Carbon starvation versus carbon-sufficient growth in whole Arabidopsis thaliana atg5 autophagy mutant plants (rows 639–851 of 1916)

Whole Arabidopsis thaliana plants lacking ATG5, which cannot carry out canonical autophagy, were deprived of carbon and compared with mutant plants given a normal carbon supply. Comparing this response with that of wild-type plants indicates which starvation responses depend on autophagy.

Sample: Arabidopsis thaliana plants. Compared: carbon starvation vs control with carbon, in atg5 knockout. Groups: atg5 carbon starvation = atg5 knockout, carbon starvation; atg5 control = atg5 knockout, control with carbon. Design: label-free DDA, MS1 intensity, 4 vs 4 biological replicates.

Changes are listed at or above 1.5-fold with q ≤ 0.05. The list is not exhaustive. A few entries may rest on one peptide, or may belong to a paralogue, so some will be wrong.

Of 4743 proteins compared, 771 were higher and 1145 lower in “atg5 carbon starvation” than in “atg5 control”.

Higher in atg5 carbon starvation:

| gene | protein | fold change |
| --- | --- | --- |
| SBP3 | Selenium-binding protein 3 | 2.3-fold |
| STY46 | Serine/threonine-protein kinase STY46 | 2.3-fold |
| ATG8A | Autophagy-related protein 8a | 2.3-fold |
| ETFB | Electron transfer flavoprotein subunit beta, mitochondrial | 2.3-fold |
| GASA1 | Gibberellin-regulated protein 1 | 2.3-fold |
| OBAP1A | Oil body-associated protein 1A | 2.3-fold |
| 2ODDC23.2 | Homoarginine-6-hydroxylase 2-ODD-C23.2 | 2.3-fold |
| At5g22120 | Uncharacterized protein At5g22120 | 2.3-fold |
| At5g64250 | Uncharacterized protein | 2.3-fold |
| At4g38790 | ER lumen protein retaining receptor family protein | 2.3-fold |
| TFCD | Tubulin-folding cofactor D | 2.3-fold |
| DOX1 | Alpha-dioxygenase 1 | 2.3-fold |
| At1g50280 | BTB/POZ domain-containing protein At1g50280 | 2.3-fold |
| SDR | Tropinone reductase homolog At2g29360 | 2.3-fold |
| At5g01210 | AT5g01210/F7J8_190 | 2.3-fold |
| ACX4 | Acyl-coenzyme A oxidase 4, peroxisomal | 2.3-fold |
| At3g16190 | Probable inactive nicotinamidase At3g16190 | 2.3-fold |
| At4g27120 | DDRGK domain-containing protein 1 | 2.3-fold |
| At1g69360 | Uncharacterized protein At1g69360 | 2.3-fold |
| ERD15 | Protein EARLY RESPONSIVE TO DEHYDRATION 15 | 2.3-fold |
| AAE17 | Probable acyl-activating enzyme 17, peroxisomal | 2.3-fold |
| SCPL29 | Serine carboxypeptidase-like 29 | 2.3-fold |
| At5g19680 | Protein phosphatase 1 regulatory inhibitor subunit PPP1R7 homolog | 2.3-fold |
| CXE13 | Probable carboxylesterase 13 | 2.3-fold |
| FDH1 | Formate dehydrogenase, chloroplastic/mitochondrial | 2.3-fold |
| CRK28 | Cysteine-rich receptor-like protein kinase 28 | 2.2-fold |
| At5g25070 | Neurofilament light protein | 2.2-fold |
| HNL | Alpha-hydroxynitrile lyase | 2.2-fold |
| AT2G17930.1 |  | 2.2-fold |
| At1g72960 | Protein ROOT HAIR DEFECTIVE 3 homolog 1 | 2.2-fold |
| AT1G51850.2 | stress induced factor 2 | 2.2-fold |
| NHL3 | NDR1/HIN1-like protein 3 | 2.2-fold |
| ATL35 | Putative RING-H2 finger protein ATL35 | 2.2-fold |
| RGLG4 | E3 ubiquitin-protein ligase RGLG4 | 2.2-fold |
| PPA5 | Soluble inorganic pyrophosphatase 5 | 2.2-fold |
| AT2G26740.1 | soluble epoxide hydrolase | 2.2-fold |
| PYD1 | Dihydropyrimidine dehydrogenase (NADP(+)), chloroplastic | 2.2-fold |
| PFK4 | ATP-dependent 6-phosphofructokinase 4, chloroplastic | 2.2-fold |
| At3g08947 | ARM repeat superfamily protein | 2.2-fold |
| BAM1 | Beta-amylase 1, chloroplastic | 2.2-fold |
| PCAP1 | Plasma membrane-associated cation-binding protein 1 | 2.2-fold |
| HISN7 | Bifunctional phosphatase IMPL2, chloroplastic | 2.2-fold |
| GLP10 | Germin-like protein subfamily 2 member 4 | 2.2-fold |
| UGT71C3 | UDP-glycosyltransferase 71C3 | 2.2-fold |
| YIP4B | Protein YIP4b | 2.2-fold |
| DPA | Transcription factor-like protein DPA | 2.2-fold |
| RTNLB4 | Reticulon-like protein B4 | 2.2-fold |
| PRA1B1 | PRA1 family protein B1 | 2.2-fold |
| At3g19990 | Uncharacterized protein At3g19990 | 2.2-fold |
| At1g64880 | S5 DRBM domain-containing protein | 2.2-fold |
| At3g52390 | At3g52390 | 2.1-fold |
| AT5G54870.1 |  | 2.1-fold |
| MES3 | Methylesterase 3 | 2.1-fold |
| ACCT1 | Acetyl-CoA acetyltransferase 1 | 2.1-fold |
| At1g06620 | 1-aminocyclopropane-1-carboxylate oxidase homolog 1 | 2.1-fold |
| NUDT7 | Nudix hydrolase 7 | 2.1-fold |
| At4g38930 | Ubiquitin fusion degradation UFD1 family protein | 2.1-fold |
| At1g27030 | 2-oxoadipate dioxygenase/decarboxylase | 2.1-fold |
| At3g57790 | Polygalacturonase Clade F 8 | 2.1-fold |
| COG3 | Conserved oligomeric Golgi complex subunit 3 | 2.1-fold |
| At2g26230 | Uricase | 2.1-fold |
| FKGP | Bifunctional fucokinase/GDP-fucose pyrophosphorylase | 2.1-fold |
| CAT3 | Catalase-3 | 2.1-fold |
| TPS10 | Probable alpha,alpha-trehalose-phosphate synthase [UDP-forming] 10 | 2.1-fold |
| UGT79B2 | UDP-glycosyltransferase 79B2 | 2.1-fold |
| HEL | Hevein-like preproprotein | 2.1-fold |
| RPL39A | Large ribosomal subunit protein eL39z/eL39x | 2.1-fold |
| At5g11680 | Classical AGP protein | 2.1-fold |
| AMI1 | Amidase 1 | 2.1-fold |
| UGT92A1 | UDP-glycosyltransferase 92A1 | 2.1-fold |
| At2g37230 | Large ribosomal subunit protein mL102 (rPPR5) | 2.1-fold |
| BGLU16 | Beta-glucosidase 16 | 2.1-fold |
| SUS4 | Sucrose synthase 4 | 2.1-fold |
| PEX11D | Peroxisomal membrane protein 11D | 2.1-fold |
| TET8 | Tetraspanin-8 | 2.1-fold |
| AGAL3 | Alpha-galactosidase 3 | 2.1-fold |
| CYP86B1 | Cytochrome P450 86B1 | 2.1-fold |
| GSTU9 | Glutathione S-transferase U9 | 2.1-fold |
| PERK1 | Proline-rich receptor-like protein kinase PERK1 | 2.1-fold |
| At1g56220 | Dormancy-associated protein homolog 3 | 2.1-fold |
| ACX2 | Acyl-coenzyme A oxidase 2, peroxisomal | 2.1-fold |
| AGT2 | Alanine--glyoxylate aminotransferase 2 homolog 1, mitochondrial | 2.1-fold |
| ATG3 | Autophagy-related protein 3 | 2.1-fold |
| CYCLASE1 | Cyclase-like protein 1 | 2.1-fold |
| AT5G19290.1 |  | 2.1-fold |
| At4g14100 | Uncharacterized protein At4g14100 | 2.1-fold |
| At4g34920 | Phosphatidylinositol-specific phospholipase C X domain-containing protein | 2.1-fold |
| MPK3 | Mitogen-activated protein kinase 3 | 2.1-fold |
| ARA1 | L-arabinokinase | 2.1-fold |
| UBC5 | Ubiquitin-conjugating enzyme E2 5 | 2-fold |
| AT5G16280.1 |  | 2-fold |
| At1g12930 | Exportin-1/Importin-beta-like domain-containing protein | 2-fold |
| ILR1 | IAA-amino acid hydrolase ILR1 | 2-fold |
| ECH2 | Enoyl-CoA hydratase 2, peroxisomal | 2-fold |
| AAO3 | Abscisic-aldehyde oxidase | 2-fold |
| At4g11860 | Uncharacterized protein AT4g11860 | 2-fold |
| UGT85A2 | UDP-glycosyltransferase 85A2 | 2-fold |
| KAI2 | Probable esterase KAI2 | 2-fold |
| HO1 | Heme oxygenase 1, chloroplastic | 2-fold |
| HAT | Zinc finger BED domain-containing protein DAYSLEEPER | 2-fold |
| At4g40080 | Putative clathrin assembly protein At4g40080 | 2-fold |
| JAL34 | Jacalin-related lectin 34 | 2-fold |
| PSRP6 | Large ribosomal subunit protein cL38 | 2-fold |
| At4g20830 | Berberine bridge enzyme-like 19 | 2-fold |
| GRF5 | 14-3-3-like protein GF14 upsilon | 2-fold |
| PLDDELTA | Phospholipase D delta | 2-fold |

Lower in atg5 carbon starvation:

| symbol | protein name | fold change |
| --- | --- | --- |
| SCYL2B | SCY1-like protein 2 B | 4.1-fold |
| SSU2 | 3-isopropylmalate dehydratase small subunit 2 | 4.1-fold |
| psbC | Photosystem II CP43 reaction center protein | 4.1-fold |
| GPT2 | Glucose-6-phosphate/phosphate translocator 2, chloroplastic | 4.1-fold |
| AT1G25260.1 | REDUCED POLLEN NUMBER 1, REDUCED POLLEN NUMBER | 4.1-fold |
| At1g73110 | Ribulose bisphosphate carboxylase/oxygenase activase, chloroplastic | 4.1-fold |
| At1g55980 | FAD/NAD(P)-binding oxidoreductase family protein | 4-fold |
| IYO | Transcriptional elongation regulator MINIYO | 4-fold |
| PSA3 | Photosystem I assembly factor PSA3, chloroplastic | 4-fold |
| ADT3 | Arogenate dehydratase 3, chloroplastic | 4-fold |
| CPN10-1 | 10 kDa chaperonin 1, chloroplastic | 4-fold |
| NFD2 | Protein NUCLEAR FUSION DEFECTIVE 2 | 3.9-fold |
| At1g48200 | At1g48200 | 3.9-fold |
| At2g39670 | Radical SAM superfamily protein | 3.9-fold |
| TIM17-2 | Mitochondrial import inner membrane translocase subunit TIM17-2 | 3.9-fold |
| At3g47070 | Uncharacterized protein At3g47070 | 3.9-fold |
| SR45 | Serine/arginine-rich splicing factor SR45 | 3.9-fold |
| POSF21 | Probable transcription factor PosF21 | 3.9-fold |
| APK1 | Adenylyl-sulfate kinase 1, chloroplastic | 3.9-fold |
| PUX9 | Plant UBX domain-containing protein 9 | 3.9-fold |
| At3g55020 | Ypt/Rab-GAP domain of gyp1p superfamily protein | 3.9-fold |
| CLMP1 | Protein CLMP1 | 3.9-fold |
| EMB1796 | Pentatricopeptide repeat-containing protein At3g49240, mitochondrial | 3.8-fold |
| At3g07810 | Putative RNA-binding protein | 3.8-fold |
| TIM22-2 | Chloroplastic import inner membrane translocase subunit TIM22-2 | 3.8-fold |
| BUB3.1 | Mitotic checkpoint protein BUB3.1 | 3.8-fold |
| AT3G55200.1 | spliceosome-associated protein 130 a, Arabidopsis thaliana spliceosome-associated protein 130 a | 3.8-fold |
| At1g23180 | ARM repeat superfamily protein | 3.8-fold |
| petA | Cytochrome f | 3.8-fold |
| AT1G17210.1 | IAP-like protein 1, ARABIDOPSIS IAP-LIKE PROTEIN | 3.8-fold |
| At5g38840 | FHA domain-containing protein | 3.8-fold |
| CITRX | Thioredoxin-like protein CITRX, chloroplastic | 3.7-fold |
| SUC2 | Sucrose transport protein SUC2 | 3.7-fold |
| AT1G15820.1 | light harvesting complex photosystem II subunit 6 | 3.7-fold |
| At3g44713 | Uncharacterized protein | 3.7-fold |
| PSAF | Photosystem I reaction center subunit III, chloroplastic | 3.7-fold |
| MEE40 | Pentatricopeptide repeat-containing protein At3g53700, chloroplastic | 3.7-fold |
| GATL1 | Probable galacturonosyltransferase-like 1 | 3.7-fold |
| AT5G54760.3 |  | 3.7-fold |
| PAL2 | Phenylalanine ammonia-lyase 2 | 3.7-fold |
| At3g58180 | Deoxyhypusine hydroxylase | 3.7-fold |
| PSAG | Photosystem I reaction center subunit V, chloroplastic | 3.6-fold |
| CDSP32 | Thioredoxin-like protein CDSP32, chloroplastic | 3.6-fold |
| psaD1 | Photosystem I reaction center subunit II-1, chloroplastic | 3.6-fold |
| EMB514 | Protein EMBRYO DEFECTIVE 514 | 3.6-fold |
| NMT3 | Phosphoethanolamine N-methyltransferase 3 | 3.6-fold |
| PDR2 | Probable manganese-transporting ATPase PDR2 | 3.6-fold |
| At3g20230 | Ribosomal L18p/L5e family protein | 3.6-fold |
| AGD6 | Probable ADP-ribosylation factor GTPase-activating protein AGD6 | 3.6-fold |
| PPI1 | Proton pump-interactor 1 | 3.6-fold |
| RH12 | DEAD-box ATP-dependent RNA helicase 12 | 3.6-fold |
| MURE | UDP-N-acetylmuramoyl-L-alanyl-D-glutamate--2,6-diaminopimelate ligase MurE homolog, chloroplastic | 3.6-fold |
| CPL2 | RNA polymerase II C-terminal domain phosphatase-like 2 | 3.6-fold |
| RPT6B | 26S proteasome regulatory subunit 8 homolog B | 3.6-fold |
| TUBG1 | Tubulin gamma-1 chain | 3.6-fold |
| UPL4 | E3 ubiquitin-protein ligase UPL4 | 3.6-fold |
| NIFU2 | NifU-like protein 2, chloroplastic | 3.5-fold |
| OBGL | GTP-binding protein OBGC, chloroplastic | 3.5-fold |
| FPP4 | Filament-like plant protein 4 | 3.5-fold |
| AT5G08050.1 |  | 3.5-fold |
| EIF4B2 | Eukaryotic translation initiation factor 4B2 | 3.5-fold |
| UGD1 | UDP-glucose 6-dehydrogenase 1 | 3.5-fold |
| IF3-2 | Translation initiation factor IF3-2, chloroplastic | 3.5-fold |
| FLA16 | Fasciclin-like arabinogalactan protein 16 | 3.5-fold |
| TOC159 | Translocase of chloroplast 159, chloroplastic | 3.5-fold |
| DEK4 | DEK domain-containing chromatin-associated protein 4 | 3.5-fold |
| At1g21080 | At1g21080/T22I11_9 | 3.4-fold |
| HISN1A | ATP phosphoribosyltransferase 1, chloroplastic | 3.4-fold |
| At5g50680 | SUMO activating enzyme 1B, ARABIDOPSIS THALIANA SUMO ACTIVATING ENZYME 1B | 3.4-fold |
| At4g02480 | Uncharacterized protein At4g02480 | 3.4-fold |
| MEFG2 | Elongation factor G-2, mitochondrial | 3.4-fold |
| AT4G39040.1 | CRM family member subfamily 4 | 3.4-fold |
| PSAH2 | Photosystem I reaction center subunit VI-2, chloroplastic | 3.4-fold |
| HP30-1 | Chloroplastic import inner membrane translocase subunit HP30-1 | 3.4-fold |
| At1g22410 | Phospho-2-dehydro-3-deoxyheptonate aldolase | 3.4-fold |
| NAP1;2 | Nucleosome assembly protein 1;2 | 3.4-fold |
| PTAC10 | Protein PLASTID TRANSCRIPTIONALLY ACTIVE 10 | 3.4-fold |
| U2A' | U2 small nuclear ribonucleoprotein A' | 3.3-fold |
| At1g71500 | PhotoSystem B protein 33, Light-harvesting-like 8 | 3.3-fold |
| EMB2761 | Threonine--tRNA ligase, chloroplastic/mitochondrial 2 | 3.3-fold |
| BAM3 | Beta-amylase 3, chloroplastic | 3.3-fold |
| PSAN | Photosystem I reaction center subunit N, chloroplastic | 3.3-fold |
| AT2G28940.2 |  | 3.3-fold |
| NOB1 | RNA-binding NOB1-like protein | 3.3-fold |
| At2g45640 | Histone deacetylase complex subunit SAP18 | 3.3-fold |
| At3g02320 | tRNA (guanine(26)-N(2))-dimethyltransferase 2 | 3.3-fold |
| At1g80030 | DNA J protein A7 | 3.3-fold |
| At1g42440 | At1g42440/F7F22_7 | 3.3-fold |
| CS26 | S-sulfo-L-cysteine synthase (O-acetyl-L-serine-dependent), chloroplastic | 3.3-fold |
| SMT2 | 24-methylenesterol C-methyltransferase 2 | 3.3-fold |
| XTH8 | Probable xyloglucan endotransglucosylase/hydrolase protein 8 | 3.2-fold |
| LTP5 | Non-specific lipid-transfer protein 5 | 3.2-fold |
| LRR2 | Leucine-rich repeat protein 2 | 3.2-fold |
| APS3 | ATP-sulfurylase 3, chloroplastic | 3.2-fold |
| ACP2 | Acyl carrier protein 2, chloroplastic | 3.2-fold |
| petB | Cytochrome b6 | 3.2-fold |
| CLPX3 | CLP protease regulatory subunit CLPX3, mitochondrial | 3.2-fold |
| At1g29370 | GBF-interacting protein 1 N-terminal domain-containing protein | 3.2-fold |
| BZIP18 | bZIP transcription factor 18 | 3.2-fold |
| GRP3S | Glycine-rich protein 3 short isoform | 3.2-fold |
| At1g59790 | Putative cullin-like protein 2 | 3.2-fold |
| PETs | Polyprotein of EF-Ts, chloroplastic | 3.2-fold |
| HAG3 | Elongator complex protein 3 | 3.2-fold |
| SAP3 | Zinc finger A20 and AN1 domain-containing stress-associated protein 3 | 3.2-fold |
| SKL2 | Probable inactive shikimate kinase like 2, chloroplastic | 3.2-fold |
| At2g36145 | Expressed protein | 3.2-fold |
| TPLATE | Protein TPLATE | 3.2-fold |